Title: Glycine max tripeptidyl-peptidase II (I1MPM3)

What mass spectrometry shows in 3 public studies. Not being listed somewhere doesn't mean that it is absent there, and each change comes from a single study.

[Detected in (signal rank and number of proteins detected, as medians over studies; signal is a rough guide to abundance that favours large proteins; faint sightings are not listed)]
• alternative protein food: no. 560 of 4300 (1 study)
• leaf: no. 1500 of 7200 (1 study)
• seed: no. 1300 of 3500 (1 study)